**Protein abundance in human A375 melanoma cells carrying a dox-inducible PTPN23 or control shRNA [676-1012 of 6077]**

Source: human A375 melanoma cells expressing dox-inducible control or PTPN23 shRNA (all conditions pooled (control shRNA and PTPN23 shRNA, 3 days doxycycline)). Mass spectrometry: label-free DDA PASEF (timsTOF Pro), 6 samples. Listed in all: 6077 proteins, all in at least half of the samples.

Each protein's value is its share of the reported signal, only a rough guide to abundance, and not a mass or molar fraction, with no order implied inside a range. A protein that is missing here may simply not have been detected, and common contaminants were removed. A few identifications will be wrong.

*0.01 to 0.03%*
Gene name	Protein name
AAAS	Aladin
AASS	Alpha-aminoadipic semialdehyde synthase, mitochondrial
ABCF1	ATP-binding cassette sub-family F member 1
ACACA	Acetyl-CoA carboxylase 1
ACIN1	Apoptotic chromatin condensation inducer in the nucleus
ACSL3	Fatty acid CoA ligase Acsl3
ACTR2	Actin-related protein 2
ADAR	Double-stranded RNA-specific adenosine deaminase
ADH5	Alcohol dehydrogenase class-3
ADSL	Adenylosuccinate lyase
AHCTF1	Protein ELYS
AIFM1	Apoptosis-inducing factor 1, mitochondrial
AIMP1	Aminoacyl tRNA synthase complex-interacting multifunctional protein 1
AIMP2	Aminoacyl tRNA synthase complex-interacting multifunctional protein 2
AIP	AH receptor-interacting protein
AKAP12	A-kinase anchor protein 12
ALDH7A1	Alpha-aminoadipic semialdehyde dehydrogenase
ALYREF	THO complex subunit 4
ANP32A	Acidic leucine-rich nuclear phosphoprotein 32 family member A
AP1G1	AP-1 complex subunit gamma-1
AP2A1	AP-2 complex subunit alpha-1
AP2B1	AP-2 complex subunit beta
AP3D1	AP-3 complex subunit delta-1
APEX1	DNA repair nuclease/redox regulator APEX1
APMAP	Adipocyte plasma membrane-associated protein
AQR	RNA helicase aquarius
ARF3	ADP-ribosylation factor 3
ARHGAP1	Rho GTPase-activating protein 1
ARHGEF1	Rho guanine nucleotide exchange factor 1
ARPC1B	Actin-related protein 2/3 complex subunit 1B
ARPC4	Actin-related protein 2/3 complex subunit 4
ASNS	Asparagine synthetase [glutamine-hydrolyzing]
ATL3	Atlastin-3
ATP5F1C	ATP synthase F(1) complex subunit gamma, mitochondrial
ATP5F1D	ATP synthase F(1) complex subunit delta, mitochondrial
ATP5PO	ATP synthase peripheral stalk subunit OSCP, mitochondrial
ATP6V1B2	V-type proton ATPase subunit B, brain isoform
ATP6V1C1	V-type proton ATPase subunit C 1
ATR	Serine/threonine-protein kinase ATR
ATXN2L	Ataxin-2-like protein
AURKB	Aurora kinase B
BAIAP2	BAR/IMD domain-containing adapter protein 2
BANF1	Barrier-to-autointegration factor
BCAR1	Breast cancer anti-estrogen resistance protein 1
BCLAF1	Bcl-2-associated transcription factor 1
BOP1	Ribosome biogenesis protein BOP1
BTF3	Transcription factor BTF3
CAPG	Macrophage-capping protein
CAPN1	Calpain-1 catalytic subunit
CAPNS1	Calpain small subunit 1
CAT	Catalase
CBR1	Carbonyl reductase [NADPH] 1
CDC42	Cell division control protein 42 homolog
CEBPZ	CCAAT/enhancer-binding protein zeta
CLIC4	Chloride intracellular channel protein 4
CLTB	Clathrin light chain B
CNOT1	CCR4-NOT transcription complex subunit 1
COLGALT1	Procollagen galactosyltransferase 1
CORO1C	Coronin-1C
CPNE1	Copine-1
CPSF6	Cleavage and polyadenylation specificity factor subunit 6
CSRP1	Cysteine and glycine-rich protein 1
CTNND1	Catenin delta-1
CTSD	Cathepsin D
CUL4A	Cullin-4A
CYB5B	Cytochrome b5 type B
CYB5R3	NADH-cytochrome b5 reductase 3
CYRIB	CYFIP-related Rac1 interactor B
DBI	Acyl-CoA-binding protein
DBN1	Drebrin
DCTN1	Dynactin subunit 1
DCTN2	Dynactin subunit 2
DCTPP1	dCTP pyrophosphatase 1
DDT	D-dopachrome decarboxylase
DDX18	ATP-dependent RNA helicase DDX18
DDX23	Probable ATP-dependent RNA helicase DDX23
DDX27	Probable ATP-dependent RNA helicase DDX27
DDX42	ATP-dependent RNA helicase DDX42
DDX59	Probable ATP-dependent RNA helicase DDX59
DDX6	Probable ATP-dependent RNA helicase DDX6
DEK	Protein DEK
DLAT	Dihydrolipoyllysine-residue acetyltransferase component of pyruvate dehydrogenase complex, mitochondrial
DNAJA2	DnaJ homolog subfamily A member 2
DNAJC8	DnaJ homolog subfamily C member 8
DSTN	Destrin
E2F4	Transcription factor E2F4
EDC4	Enhancer of mRNA-decapping protein 4
EEF1A2	Elongation factor 1-alpha 2
EHD4	EH domain-containing protein 4
EIF2A	Eukaryotic translation initiation factor 2A
EIF2B1	Translation initiation factor eIF2B subunit alpha
EIF3K	Eukaryotic translation initiation factor 3 subunit K
EIF4B	Eukaryotic translation initiation factor 4B
EIF4G2	Eukaryotic translation initiation factor 4 gamma 2
ELOC	Elongin-C
EPB41L2	Band 4.1-like protein 2
ERP29	Endoplasmic reticulum resident protein 29
ERP44	Endoplasmic reticulum resident protein 44
EXOSC10	Exosome complex component 10
FAM120A	Constitutive coactivator of PPAR-gamma-like protein 1
FARSA	Phenylalanine--tRNA ligase alpha subunit
FARSB	Phenylalanine--tRNA ligase beta subunit
FERMT2	Fermitin family homolog 2
FKBP3	Peptidyl-prolyl cis-trans isomerase FKBP3
FLII	Protein flightless-1 homolog
FTH1	Ferritin heavy chain
GAK	Cyclin-G-associated kinase
GET3	ATPase GET3
GFPT1	Glutamine--fructose-6-phosphate aminotransferase [isomerizing] 1
GNPDA1	Glucosamine-6-phosphate deaminase 1
GOT1	Aspartate aminotransferase, cytoplasmic
GPD2	Glycerol-3-phosphate dehydrogenase, mitochondrial
H2AC21	Histone H2A type 2-B
HADHB	Trifunctional enzyme subunit beta, mitochondrial
HCFC1	Host cell factor 1
HDAC2	Histone deacetylase 2
HK2	Hexokinase-2
HM13	Signal peptide peptidase
HNRNPA0	Heterogeneous nuclear ribonucleoprotein A0
HP1BP3	Heterochromatin protein 1-binding protein 3
HPCAL1	Hippocalcin-like protein 1
HPRT1	Hypoxanthine-guanine phosphoribosyltransferase
HSD17B10	3-hydroxyacyl-CoA dehydrogenase type-2
HSD17B4	Peroxisomal multifunctional enzyme type 2
IDE	Insulin-degrading enzyme
IDH1	Isocitrate dehydrogenase [NADP] cytoplasmic
IDH2	Isocitrate dehydrogenase [NADP], mitochondrial
IDH3B	Isocitrate dehydrogenase [NAD] subunit beta, mitochondrial
IFI16	Gamma-interferon-inducible protein 16
IFIT1	Antiviral innate immune response effector IFIT1
IGF2BP1	Insulin-like growth factor 2 mRNA-binding protein 1
INPP5F	Phosphatidylinositide phosphatase SAC2
IPO9	Importin-9
ITGB1	Integrin beta-1
KHDRBS1	KH domain-containing, RNA-binding, signal transduction-associated protein 1
KRT8	Keratin, type II cytoskeletal 8
LAMB1	Laminin subunit beta-1
LAMC1	Laminin subunit gamma-1
LARP1	La-related protein 1
LMAN1	Protein ERGIC-53
LMAN2	Vesicular integral-membrane protein VIP36
LMO7	LIM domain only protein 7
LRRC47	Leucine-rich repeat-containing protein 47
LTA4H	Leukotriene A-4 hydrolase
LUC7L2	Putative RNA-binding protein Luc7-like 2
MAGOH	Protein mago nashi homolog
MAPK1	Mitogen-activated protein kinase 1
MAPRE1	Microtubule-associated protein RP/EB family member 1
MAT2B	Methionine adenosyltransferase 2 subunit beta
MRTO4	mRNA turnover protein 4 homolog
MT2A	Metallothionein-2
MTA2	Metastasis-associated protein MTA2
MTAP	S-methyl-5'-thioadenosine phosphorylase
MTCH2	Mitochondrial carrier homolog 2
MTDH	Protein LYRIC
MTOR	Serine/threonine-protein kinase mTOR
MYO1B	Unconventional myosin-Ib
MYO1C	Unconventional myosin-Ic
NAA10	N-alpha-acetyltransferase 10
NAE1	NEDD8-activating enzyme E1 regulatory subunit
NAPA	Alpha-soluble NSF attachment protein
NCAPG	Condensin complex subunit 3
NCAPH	Condensin complex subunit 2
NCBP1	Nuclear cap-binding protein subunit 1
NCKAP1	Nck-associated protein 1
NOC2L	Nucleolar complex protein 2 homolog
NOLC1	Nucleolar and coiled-body phosphoprotein 1
NQO1	NAD(P)H dehydrogenase [quinone] 1
NR2F2	COUP transcription factor 2
NRDC	Nardilysin
NSDHL	Sterol-4-alpha-carboxylate 3-dehydrogenase, decarboxylating
NUDT16L1	Tudor-interacting repair regulator protein
NUDT21	Cleavage and polyadenylation specificity factor subunit 5
NUP155	Nuclear pore complex protein Nup155
NUP214	Nuclear pore complex protein Nup214
OGDH	2-oxoglutarate dehydrogenase complex component E1
OTUB1	Ubiquitin thioesterase OTUB1
PAFAH1B2	Platelet-activating factor acetylhydrolase IB subunit alpha2
PAPSS1	Bifunctional 3'-phosphoadenosine 5'-phosphosulfate synthase 1
PDAP1	28 kDa heat- and acid-stable phosphoprotein
PDLIM1	PDZ and LIM domain protein 1
PDS5A	Sister chromatid cohesion protein PDS5 homolog A
PEA15	Astrocytic phosphoprotein PEA-15
PELP1	Proline-, glutamic acid- and leucine-rich protein 1
PFDN2	Prefoldin subunit 2
PFDN6	Prefoldin subunit 6
PFKM	ATP-dependent 6-phosphofructokinase, muscle type
PGLS	6-phosphogluconolactonase
PGM1	Phosphoglucomutase-1
PGM2	Phosphopentomutase
PI4K2A	Phosphatidylinositol 4-kinase type 2-alpha
PITPNB	Phosphatidylinositol transfer protein beta isoform
PLIN3	Perilipin-3
PLOD3	Multifunctional procollagen lysine hydroxylase and glycosyltransferase LH3
PLS3	Plastin-3
PNP	Purine nucleoside phosphorylase
POLR1B	DNA-directed RNA polymerase I subunit RPA2
POLR2A	DNA-directed RNA polymerase II subunit RPB1
POLR2B	DNA-directed RNA polymerase II subunit RPB2
PPA1	Inorganic pyrophosphatase
PPID	Peptidyl-prolyl cis-trans isomerase D
PPP2CB	Serine/threonine-protein phosphatase 2A catalytic subunit beta isoform
PPP4R1	Serine/threonine-protein phosphatase 4 regulatory subunit 1
PPP5C	Serine/threonine-protein phosphatase 5
PRDX4	Peroxiredoxin-4
PRDX5	Peroxiredoxin-5, mitochondrial
PRKACA	cAMP-dependent protein kinase catalytic subunit alpha
PRKAR1A	cAMP-dependent protein kinase type I-alpha regulatory subunit
PRMT5	Protein arginine N-methyltransferase 5
PRPF4	U4/U6 small nuclear ribonucleoprotein Prp4
PRPF6	Pre-mRNA-processing factor 6
PRRC2C	Protein PRRC2C
PSMA2	Proteasome subunit alpha type-2
PSMB1	Proteasome subunit beta type-1
PSMB3	Proteasome subunit beta type-3
PSMB5	Proteasome subunit beta type-5
PSMB6	Proteasome subunit beta type-6
PSMB7	Proteasome subunit beta type-7
PSMD14	26S proteasome non-ATPase regulatory subunit 14
PSMD4	26S proteasome non-ATPase regulatory subunit 4
PSME2	Proteasome activator complex subunit 2
PSPC1	Paraspeckle component 1
PUM3	Pumilio homolog 3
RAB1A	Ras-related protein Rab-1A
RAB2A	Ras-related protein Rab-2A
RAD18	E3 ubiquitin-protein ligase RAD18
RAD50	DNA repair protein RAD50
RALY	RNA-binding protein Raly
RANBP2	E3 SUMO-protein ligase RanBP2
RAP1B	Ras-related protein Rap-1b
RB1	Retinoblastoma-associated protein
RBFOX2	RNA binding protein fox-1 homolog 2
RBM12	RNA-binding protein 12
RBM12B	RNA-binding protein 12B
RBM25	RNA-binding protein 25
RBM28	RNA-binding protein 28
RBM3	RNA-binding protein 3
RBM39	RNA-binding protein 39
RBM4	RNA-binding protein 4
RCC1	Regulator of chromosome condensation
RDH11	Retinol dehydrogenase 11
RPA3	Replication protein A 14 kDa subunit
RPL38	Large ribosomal subunit protein eL38
RPS26	Small ribosomal subunit protein eS26
RRBP1	Ribosome-binding protein 1
RRM1	Ribonucleoside-diphosphate reductase large subunit
RRM2	Ribonucleoside-diphosphate reductase subunit M2
S100A13	Protein S100-A13
SAE1	SUMO-activating enzyme subunit 1
SAFB	Scaffold attachment factor B1
SAMM50	Sorting and assembly machinery component 50 homolog
SAR1A	Small COPII coat GTPase SAR1A
SARS1	Serine--tRNA ligase, cytoplasmic
SBDS	Ribosome maturation protein SBDS
SEC31A	Protein transport protein Sec31A
SEC61A1	Protein transport protein Sec61 subunit alpha isoform 1
SEPTIN11	Septin-11
SEPTIN2	Septin-2
SERPINE2	Glia-derived nexin
SERPINH1	Serpin H1
SF1	Splicing factor 1
SH3BGRL3	SH3 domain-binding glutamic acid-rich-like protein 3
SKIC2	Superkiller complex protein 2
SKP1	S-phase kinase-associated protein 1
SLC25A13	Electrogenic aspartate/glutamate antiporter SLC25A13, mitochondrial
SLC25A24	Mitochondrial adenyl nucleotide antiporter SLC25A24
SLC2A1	Solute carrier family 2, facilitated glucose transporter member 1
SMARCA4	SWI/SNF-related matrix-associated actin-dependent regulator of chromatin subfamily A member 4
SMARCC1	SWI/SNF complex subunit SMARCC1
SNRNP40	U5 small nuclear ribonucleoprotein 40 kDa protein
SNRNP70	U1 small nuclear ribonucleoprotein 70 kDa
SNRPA	U1 small nuclear ribonucleoprotein A
SNRPA1	U2 small nuclear ribonucleoprotein A'
SNRPD1	Small nuclear ribonucleoprotein Sm D1
SNU13	NHP2-like protein 1
SORD	Sorbitol dehydrogenase
SQSTM1	Sequestosome-1
SRP68	Signal recognition particle subunit SRP68
SRP72	Signal recognition particle subunit SRP72
SRP9	Signal recognition particle 9 kDa protein
SRPRA	Signal recognition particle receptor subunit alpha
SRSF9	Serine/arginine-rich splicing factor 9
SSBP1	Single-stranded DNA-binding protein, mitochondrial
STAT1	Signal transducer and activator of transcription 1-alpha/beta
STOM	Stomatin
STOML2	Stomatin-like protein 2, mitochondrial
STUB1	E3 ubiquitin-protein ligase CHIP
STX7	Syntaxin-7
SUCLG2	Succinate--CoA ligase [GDP-forming] subunit beta, mitochondrial
SUGT1	Protein SGT1 homolog
TBL3	Transducin beta-like protein 3
TCEA1	Transcription elongation factor A protein 1
TCERG1	Transcription elongation regulator 1
TCOF1	Treacle protein
TECR	Very-long-chain enoyl-CoA reductase
TFB2M	Dimethyladenosine transferase 2, mitochondrial
TFG	Protein TFG
THOC2	THO complex subunit 2
TIMM44	Mitochondrial import inner membrane translocase subunit TIM44
TIPRL	TIP41-like protein
TMEM33	Transmembrane protein 33
TMEM43	Transmembrane protein 43
TNIP1	TNFAIP3-interacting protein 1
TOMM34	Mitochondrial import receptor subunit TOM34
TOMM40	Mitochondrial import receptor subunit TOM40 homolog
TOMM70	Mitochondrial import receptor subunit TOM70
TPD52L2	Tumor protein D54
TRIM25	E3 ubiquitin/ISG15 ligase TRIM25
TRMT10C	tRNA methyltransferase 10 homolog C
TSR1	Pre-rRNA-processing protein TSR1 homolog
TTC1	Tetratricopeptide repeat protein 1
TUBA3C	Tubulin alpha-3C chain
TUBG1	Tubulin gamma-1 chain
TWF2	Twinfilin-2
TXLNA	Alpha-taxilin
TXNDC17	Thioredoxin domain-containing protein 17
TYMS	Thymidylate synthase
U2SURP	U2 snRNP-associated SURP motif-containing protein
UAP1	UDP-N-acetylhexosamine pyrophosphorylase
UBAP2L	Ubiquitin-associated protein 2-like
UBE2M	NEDD8-conjugating enzyme Ubc12
UCHL5	Ubiquitin carboxyl-terminal hydrolase isozyme L5
UGGT1	UDP-glucose:glycoprotein glucosyltransferase 1
UMPS	Uridine 5'-monophosphate synthase
USP11	Ubiquitin carboxyl-terminal hydrolase 11
USP5	Ubiquitin carboxyl-terminal hydrolase 5
USP9X	Ubiquitin carboxyl-terminal hydrolase 9X
UTP14A	U3 small nucleolar RNA-associated protein 14 homolog A
VAT1	Synaptic vesicle membrane protein VAT-1 homolog
VBP1	Prefoldin subunit 3
WARS1	Tryptophan--tRNA ligase, cytoplasmic
WDR3	WD repeat-containing protein 3
WDR36	WD repeat-containing protein 36
XPO5	Exportin-5
XRN2	5'-3' exoribonuclease 2
ZC3HAV1	Zinc finger CCCH-type antiviral protein 1
ZNF462	Zinc finger protein 462